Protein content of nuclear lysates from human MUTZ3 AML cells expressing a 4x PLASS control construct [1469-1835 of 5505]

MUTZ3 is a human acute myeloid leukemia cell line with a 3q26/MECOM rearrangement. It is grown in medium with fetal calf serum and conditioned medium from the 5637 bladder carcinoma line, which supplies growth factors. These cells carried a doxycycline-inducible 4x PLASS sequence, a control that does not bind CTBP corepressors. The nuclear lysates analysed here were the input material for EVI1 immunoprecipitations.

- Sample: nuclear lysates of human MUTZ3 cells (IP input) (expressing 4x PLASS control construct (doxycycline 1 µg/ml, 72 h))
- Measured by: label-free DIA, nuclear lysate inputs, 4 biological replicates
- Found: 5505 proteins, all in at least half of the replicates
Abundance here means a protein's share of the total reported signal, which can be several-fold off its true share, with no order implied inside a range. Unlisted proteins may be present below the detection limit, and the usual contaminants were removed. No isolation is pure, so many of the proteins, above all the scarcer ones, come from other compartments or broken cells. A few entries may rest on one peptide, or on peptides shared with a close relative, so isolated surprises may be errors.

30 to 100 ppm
- ABI2, Abl interactor 2
- ACO2, Aconitate hydratase, mitochondrial
- ACSL3, Fatty acid CoA ligase Acsl3
- ACTR6, Actin-related protein 6
- ADAM10, Disintegrin and metalloproteinase domain-containing protein 10
- AHCY, Adenosylhomocysteinase
- AIMP1, Aminoacyl tRNA synthase complex-interacting multifunctional protein 1
- ANAPC1, Anaphase-promoting complex subunit 1
- AP1B1, AP-1 complex subunit beta-1
- AP1G1, AP-1 complex subunit gamma-1
- AP3B1, AP-3 complex subunit beta-1
- AP3D1, AP-3 complex subunit delta-1
- APBB1IP, Amyloid beta A4 precursor protein-binding family B member 1-interacting protein
- APMAP, Adipocyte plasma membrane-associated protein
- ARHGDIA, Rho GDP-dissociation inhibitor 1
- ARID4B, AT-rich interactive domain-containing protein 4B
- ARL8A, ADP-ribosylation factor-like protein 8A
- ARMC1, Armadillo repeat-containing protein 1
- ASCC3, Activating signal cointegrator 1 complex subunit 3
- ASH1L, Histone-lysine N-methyltransferase ASH1L
- ASMTL, Probable bifunctional dTTP/UTP pyrophosphatase/methyltransferase protein
- ASPH, Aspartyl/asparaginyl beta-hydroxylase
- ATF7, Cyclic AMP-dependent transcription factor ATF-7
- ATF7IP, Activating transcription factor 7-interacting protein 1
- ATP13A1, Endoplasmic reticulum transmembrane helix translocase
- ATP1A1, Sodium/potassium-transporting ATPase subunit alpha-1
- ATP2A3, Sarcoplasmic/endoplasmic reticulum calcium ATPase 3
- AUH, Methylglutaconyl-CoA hydratase, mitochondrial
- B4GALT6, Beta-1,4-galactosyltransferase 6
- BCCIP, BRCA2 and CDKN1A-interacting protein
- BOD1L1, Isoform of Q8NFC6, Biorientation of chromosomes in cell division protein 1-like 1
- BPTF, Nucleosome-remodeling factor subunit BPTF
- BRD7, Bromodomain-containing protein 7
- BRMS1, Breast cancer metastasis-suppressor 1
- BTF3, Transcription factor BTF3
- C8orf33, UPF0488 protein C8orf33
- C9orf78, Splicing factor C9orf78
- CAB39, Calcium-binding protein 39
- CALR, Calreticulin
- CBX3, Chromobox protein homolog 3
- CCDC51, Mitochondrial potassium channel
- CCDC86, Coiled-coil domain-containing protein 86
- CD93, Complement component C1q receptor
- CDC40, Pre-mRNA-processing factor 17
- CDK12, Cyclin-dependent kinase 12
- CDK13, Cyclin-dependent kinase 13
- CDK8, Cyclin-dependent kinase 8
- CDK9, Cyclin-dependent kinase 9
- CDS2, Phosphatidate cytidylyltransferase 2
- CHAF1B, Chromatin assembly factor 1 subunit B
- CHD2, Chromodomain-helicase-DNA-binding protein 2
- CHD4, Chromodomain-helicase-DNA-binding protein 4
- CHLSN, Protein cholesin
- CISD1, CDGSH iron-sulfur domain-containing protein 1
- CISD2, CDGSH iron-sulfur domain-containing protein 2
- CKS2, Cyclin-dependent kinases regulatory subunit 2
- CLASP2, Isoform of O75122, CLIP-associating protein 2
- CLP1, Polyribonucleotide 5'-hydroxyl-kinase Clp1
- CLPX, ATP-dependent clpX-like chaperone, mitochondrial
- CNDP2, Cytosolic non-specific dipeptidase
- CNRIP1, CB1 cannabinoid receptor-interacting protein 1
- COLGALT1, Procollagen galactosyltransferase 1
- COPB1, Coatomer subunit beta
- COPE, Coatomer subunit epsilon
- COPS2, COP9 signalosome complex subunit 2
- COPS4, COP9 signalosome complex subunit 4
- COQ8A, Atypical kinase COQ8A, mitochondrial
- COTL1, Coactosin-like protein
- CPNE2, Copine-2
- CPNE3, Copine-3
- CRNKL1, Crooked neck-like protein 1
- CRTAP, Cartilage-associated protein
- CTSD, Cathepsin D
- CUL4A, Cullin-4A
- CUL4B, Cullin-4B
- CUX1, Homeobox protein cut-like 1
- DENND5B, DENN domain-containing protein 5B
- DNAJC2, DnaJ homolog subfamily C member 2
- DNMT3B, DNA (cytosine-5)-methyltransferase 3B
- DNTTIP1, Deoxynucleotidyltransferase terminal-interacting protein 1
- DOCK1, Dedicator of cytokinesis protein 1
- DOCK11, Dedicator of cytokinesis protein 11
- DOCK2, Dedicator of cytokinesis protein 2
- DPM1, Dolichol-phosphate mannosyltransferase subunit 1
- DPY30, Protein dpy-30 homolog
- EEF1D, Elongation factor 1-delta
- EIF2B5, Translation initiation factor eIF2B subunit epsilon
- ELF2, ETS-related transcription factor Elf-2
- ELMO2, Engulfment and cell motility protein 2
- EMD, Emerin
- EMP3, Epithelial membrane protein 3
- ENSA, Alpha-endosulfine
- EP400, E1A-binding protein p400
- ERI3, ERI1 exoribonuclease 3
- ETFDH, Electron transfer flavoprotein-ubiquinone oxidoreductase, mitochondrial
- EXOC3, Exocyst complex component 3
- EXOC5, Exocyst complex component 5
- EXOSC6, Exosome complex component MTR3
- EXOSC8, Exosome complex component RRP43
- FABP5, Fatty acid-binding protein 5
- FAHD1, Oxaloacetate tautomerase FAHD1, mitochondrial
- FAM133B, Protein FAM133B
- FANCI, Fanconi anemia group I protein
- FARSB, Phenylalanine--tRNA ligase beta subunit
- FES, Tyrosine-protein kinase Fes/Fps
- FKBP5, Peptidyl-prolyl cis-trans isomerase FKBP5
- FLNC, Filamin-C
- FUBP3, Far upstream element-binding protein 3
- GABARAPL2, Gamma-aminobutyric acid receptor-associated protein-like 2
- GADD45GIP1, Large ribosomal subunit protein mL64
- GALNT1, Polypeptide N-acetylgalactosaminyltransferase 1
- GATAD1, GATA zinc finger domain-containing protein 1
- GLO1, Lactoylglutathione lyase
- GNG11, Guanine nucleotide-binding protein G(I)/G(S)/G(O) subunit gamma-11
- GNL3, Guanine nucleotide-binding protein-like 3
- GRSF1, G-rich sequence factor 1
- GTF2B, Transcription initiation factor IIB
- GTF2E2, Transcription initiation factor IIE subunit beta
- GTF2H3, General transcription factor IIH subunit 3
- GTPBP1, GTP-binding protein 1
- GTPBP4, GTP-binding protein 4
- HACD3, Very-long-chain (3R)-3-hydroxyacyl-CoA dehydratase 3
- HDGFL3, Hepatoma-derived growth factor-related protein 3
- HIP1, Huntingtin-interacting protein 1
- HIRA, Protein HIRA
- HM13, Signal peptide peptidase
- HMBOX1, Homeobox-containing protein 1
- HNRNPUL2, Heterogeneous nuclear ribonucleoprotein U-like protein 2
- HSD17B8, (3R)-3-hydroxyacyl-CoA dehydrogenase
- HSPA14, Heat shock 70 kDa protein 14
- IBA57, Iron-sulfur cluster assembly factor IBA57, mitochondrial
- INO80, Chromatin-remodeling ATPase INO80
- INO80C, INO80 complex subunit C
- INO80E, INO80 complex subunit E
- IPO7, Importin-7
- IRF2, Interferon regulatory factor 2
- IRF5, Interferon regulatory factor 5
- IVD, Isovaleryl-CoA dehydrogenase, mitochondrial
- JUND, Transcription factor JunD
- KAT5, Histone acetyltransferase KAT5
- KCTD18, BTB/POZ domain-containing protein KCTD18
- KIF22, Kinesin-like protein KIF22
- KPNA1, Importin subunit alpha-5
- LAS1L, Ribosomal biogenesis protein LAS1L
- LMNB2, Lamin-B2
- LPCAT2, Lysophosphatidylcholine acyltransferase 2
- LRBA, Lipopolysaccharide-responsive and beige-like anchor protein
- LUZP1, Leucine zipper protein 1
- MBTD1, MBT domain-containing protein 1
- MCCC2, Methylcrotonoyl-CoA carboxylase beta chain, mitochondrial
- ME2, NAD-dependent malic enzyme, mitochondrial
- MEAF6, Chromatin modification-related protein MEAF6
- MED15, Mediator of RNA polymerase II transcription subunit 15
- MED27, Mediator of RNA polymerase II transcription subunit 27
- MED4, Mediator of RNA polymerase II transcription subunit 4
- MED6, Mediator of RNA polymerase II transcription subunit 6
- MEIS1, Homeobox protein Meis1
- MEMO1, Protein MEMO1
- MEN1, Menin
- METTL13, eEF1A lysine and N-terminal methyltransferase
- METTL3, N(6)-adenosine-methyltransferase catalytic subunit METTL3
- MLEC, Malectin
- MLLT1, Protein ENL
- MOB3A, MOB kinase activator 3A
- MPDU1, Mannose-P-dolichol utilization defect 1 protein
- MRGBP, MRG/MORF4L-binding protein
- MRPL10, Large ribosomal subunit protein uL10m
- MRPL15, Large ribosomal subunit protein uL15m
- MRPL17, Large ribosomal subunit protein bL17m
- MRPL21, Large ribosomal subunit protein bL21m
- MRPL4, Large ribosomal subunit protein uL4m
- MRPL44, Large ribosomal subunit protein mL44
- MRPL46, Large ribosomal subunit protein mL46
- MRPL49, Large ribosomal subunit protein mL49
- MRPL53, Large ribosomal subunit protein mL53
- MRPL58, Large ribosomal subunit protein mL62
- MRPS11, Small ribosomal subunit protein uS11m
- MRPS18A, Large ribosomal subunit protein mL66
- MRPS26, Small ribosomal subunit protein mS26
- MRPS31, Small ribosomal subunit protein mS31
- MRPS34, Small ribosomal subunit protein mS34
- MRPS35, Small ribosomal subunit protein mS35
- MRPS5, Small ribosomal subunit protein uS5m
- MRPS7, Small ribosomal subunit protein uS7m
- MTCH2, Mitochondrial carrier homolog 2
- MTHFD1L, Isoform of Q6UB35, formate--tetrahydrofolate ligase
- MTX2, Metaxin-2
- MYSM1, Deubiquitinase MYSM1
- NAA50, N-alpha-acetyltransferase 50
- NABP2, SOSS complex subunit B1
- NAP1L4, Nucleosome assembly protein 1-like 4
- NCAPD2, Condensin complex subunit 1
- NCF4, Neutrophil cytosol factor 4
- NCLN, BOS complex subunit NCLN
- NDUFA9, NADH dehydrogenase [ubiquinone] 1 alpha subcomplex subunit 9, mitochondrial
- NDUFB6, NADH dehydrogenase [ubiquinone] 1 beta subcomplex subunit 6
- NDUFC2, NADH dehydrogenase [ubiquinone] 1 subunit C2
- NDUFS5, NADH dehydrogenase [ubiquinone] iron-sulfur protein 5
- NDUFV3, NADH dehydrogenase [ubiquinone] flavoprotein 3, mitochondrial
- NECAP2, Adaptin ear-binding coat-associated protein 2
- NFIC, Nuclear factor 1 C-type
- NFIX, Nuclear factor 1 X-type
- NFRKB, Nuclear factor related to kappa-B-binding protein
- NFYB, Nuclear transcription factor Y subunit beta
- NIFK, MKI67 FHA domain-interacting nucleolar phosphoprotein
- NIPSNAP2, Protein NipSnap homolog 2
- NOC2L, Nucleolar complex protein 2 homolog
- NOL8, Nucleolar protein 8
- NOSIP, Nitric oxide synthase-interacting protein
- NSMCE1, Non-structural maintenance of chromosomes element 1 homolog
- NSMCE2, E3 SUMO-protein ligase NSE2
- NSMCE3, Non-structural maintenance of chromosomes element 3 homolog
- NUP50, Nuclear pore complex protein Nup50
- NUP62, Nuclear pore glycoprotein p62
- NXF1, Nuclear RNA export factor 1
- OGDH, 2-oxoglutarate dehydrogenase complex component E1
- OLA1, Obg-like ATPase 1
- OXSM, 3-oxoacyl-[acyl-carrier-protein] synthase, mitochondrial
- P3H1, Prolyl 3-hydroxylase 1
- PABPC1, Polyadenylate-binding protein 1
- PAFAH1B1, Platelet-activating factor acetylhydrolase IB subunit beta
- PAICS, Bifunctional phosphoribosylaminoimidazole carboxylase/phosphoribosylaminoimidazole succinocarboxamide synthetase
- PARN, Poly(A)-specific ribonuclease PARN
- PARP12, Protein mono-ADP-ribosyltransferase PARP12
- PARP9, Protein mono-ADP-ribosyltransferase PARP9
- PAXIP1, PAX-interacting protein 1
- PCF11, Pre-mRNA cleavage complex 2 protein Pcf11
- PCIF1, mRNA (2'-O-methyladenosine-N(6)-)-methyltransferase
- PDAP1, 28 kDa heat- and acid-stable phosphoprotein
- PEF1, Peflin
- PGRMC1, Membrane-associated progesterone receptor component 1
- PHF23, PHD finger protein 23
- PHF8, Histone lysine demethylase PHF8
- PIAS2, E3 SUMO-protein ligase PIAS2
- POGZ, Pogo transposable element with ZNF domain
- POLB, DNA polymerase beta
- POLDIP2, Polymerase delta-interacting protein 2
- POLE3, DNA polymerase epsilon subunit 3
- POLR2L, DNA-directed RNA polymerases I, II, and III subunit RPABC5
- PPID, Peptidyl-prolyl cis-trans isomerase D
- PRC1, Protein regulator of cytokinesis 1
- PRKAR1A, cAMP-dependent protein kinase type I-alpha regulatory subunit
- PRKAR2A, cAMP-dependent protein kinase type II-alpha regulatory subunit
- PRPF38A, Pre-mRNA-splicing factor 38A
- PSMA7, Proteasome subunit alpha type-7
- PSMD3, 26S proteasome non-ATPase regulatory subunit 3
- PSME1, Proteasome activator complex subunit 1
- PTCD3, Small ribosomal subunit protein mS39
- PTGES3, Prostaglandin E synthase 3
- PTGS1, Prostaglandin G/H synthase 1
- PTPN11, Tyrosine-protein phosphatase non-receptor type 11
- PTRH2, Peptidyl-tRNA hydrolase 2, mitochondrial
- PYCARD, Apoptosis-associated speck-like protein containing a CARD
- RAB8B, Ras-related protein Rab-8B
- RAD18, E3 ubiquitin-protein ligase RAD18
- RAD50, DNA repair protein RAD50
- RAP1A, Ras-related protein Rap-1A
- RBM28, RNA-binding protein 28
- RBM45, RNA-binding protein 45
- RBM8A, RNA-binding protein 8A
- RBMX2, RNA-binding motif protein, X-linked 2
- RER1, Protein RER1
- RFC3, Replication factor C subunit 3
- RHOF, Rho-related GTP-binding protein RhoF
- RING1, E3 ubiquitin-protein ligase RING1
- RMDN1, Regulator of microtubule dynamics protein 1
- RNGTT, mRNA-capping enzyme
- RPA2, Replication protein A 32 kDa subunit
- RPL10, Large ribosomal subunit protein uL16
- RPP40, Ribonuclease P protein subunit p40
- RPRD1A, Regulation of nuclear pre-mRNA domain-containing protein 1A
- RREB1, Ras-responsive element-binding protein 1
- RSBN1L, Lysine-specific demethylase RSBN1L
- RTN4, Reticulon-4
- SAMD9, Sterile alpha motif domain-containing protein 9
- SCML2, Sex comb on midleg-like protein 2
- SCO1, Protein SCO1 homolog, mitochondrial
- SCP2, Sterol carrier protein 2
- SDHD, Succinate dehydrogenase [ubiquinone] cytochrome b small subunit, mitochondrial
- SEC23A, Protein transport protein Sec23A
- SEC24B, Protein transport protein Sec24B
- SEC61G, Protein transport protein Sec61 subunit gamma
- SEH1L, Nucleoporin SEH1
- SELENOH, Selenoprotein H
- SELPLG, P-selectin glycoprotein ligand 1
- SEPTIN1, Septin-1
- SEPTIN8, Septin-8
- SFSWAP, Splicing factor, suppressor of white-apricot homolog
- SGF29, SAGA-associated factor 29
- SIRT6, NAD-dependent protein deacylase sirtuin-6
- SLC25A1, Tricarboxylate transport protein, mitochondrial
- SLC25A12, Electrogenic aspartate/glutamate antiporter SLC25A12, mitochondrial
- SLC25A13, Electrogenic aspartate/glutamate antiporter SLC25A13, mitochondrial
- SLC25A20, Mitochondrial carnitine/acylcarnitine carrier protein
- SMC5, Structural maintenance of chromosomes protein 5
- SMC6, Structural maintenance of chromosomes protein 6
- SNX1, Sorting nexin-1
- SNX3, Sorting nexin-3
- SOD1, Superoxide dismutase [Cu-Zn]
- SPIN1, Spindlin-1
- SREK1, Splicing regulatory glutamine/lysine-rich protein 1
- STAT2, Signal transducer and activator of transcription 2
- STIM1, Stromal interaction molecule 1
- STK26, Serine/threonine-protein kinase 26
- STT3B, Dolichyl-diphosphooligosaccharide--protein glycosyltransferase subunit STT3B
- STXBP3, Syntaxin-binding protein 3
- SUMF2, Inactive C-alpha-formylglycine-generating enzyme 2
- SUN2, SUN domain-containing protein 2
- SYPL1, Synaptophysin-like protein 1
- TADA3, Transcriptional adapter 3
- TAF10, Transcription initiation factor TFIID subunit 10
- TAF12, Transcription initiation factor TFIID subunit 12
- TAF2, Transcription initiation factor TFIID subunit 2
- TAF3, Transcription initiation factor TFIID subunit 3
- TAF6, Transcription initiation factor TFIID subunit 6
- TAF8, Transcription initiation factor TFIID subunit 8
- TCP1, T-complex protein 1 subunit alpha
- TFAP4, Transcription factor AP-4
- TFIP11, Tuftelin-interacting protein 11
- THEM6, Protein THEM6
- THOC2, THO complex subunit 2
- TIMM50, Mitochondrial import inner membrane translocase subunit TIM50
- TIMM8B, Mitochondrial import inner membrane translocase subunit Tim8 B
- TMED2, Transmembrane emp24 domain-containing protein 2
- TMEM126A, Transmembrane protein 126A
- TMEM201, Transmembrane protein 201
- TMEM214, Transmembrane protein 214
- TMEM97, Sigma intracellular receptor 2
- TMX4, Thioredoxin-related transmembrane protein 4
- TOMM34, Mitochondrial import receptor subunit TOM34
- TOP2A, DNA topoisomerase 2-alpha
- TRAP1, Heat shock protein 75 kDa, mitochondrial
- TRERF1, Transcriptional-regulating factor 1
- TTBK1, Tau-tubulin kinase 1
- TTC9, Tetratricopeptide repeat protein 9A
- UBA1, Ubiquitin-like modifier-activating enzyme 1
- UBE2S, Ubiquitin-conjugating enzyme E2 S
- UBQLN1, Ubiquilin-1
- UCHL5, Ubiquitin carboxyl-terminal hydrolase isozyme L5
- UFD1, Ubiquitin recognition factor in ER-associated degradation protein 1
- UFM1, Ubiquitin-fold modifier 1
- UNG, Uracil-DNA glycosylase
- UQCC2, Ubiquinol-cytochrome c reductase complex assembly factor 2
- USP3, Ubiquitin carboxyl-terminal hydrolase 3
- UTP25, U3 small nucleolar RNA-associated protein 25 homolog
- UTP4, U3 small nucleolar RNA-associated protein 4 homolog
- VPS26A, Vacuolar protein sorting-associated protein 26A
- VPS33A, Vacuolar protein sorting-associated protein 33A
- VPS33B, Vacuolar protein sorting-associated protein 33B
- VRK3, Serine/threonine-protein kinase VRK3
- WASF1, Actin-binding protein WASF1
- WDR33, pre-mRNA 3' end processing protein WDR33
- WDR36, WD repeat-containing protein 36
- WDR48, WD repeat-containing protein 48
- WDR70, WD repeat-containing protein 70
- WDR89, WD repeat-containing protein 89
- YBX1, Y-box-binding protein 1
- YTHDC1, YTH domain-containing protein 1
- ZBED6, Zinc finger BED domain-containing protein 6
- ZMAT2, Zinc finger matrin-type protein 2
- ZNF292, Zinc finger protein 292
- ZNF384, Zinc finger protein 384
- ZNF687, Zinc finger protein 687
- ZNF706, Zinc finger protein 706
- ZNF710, Zinc finger protein 710
- ZW10, Centromere/kinetochore protein zw10 homolog
- ZYX, Zyxin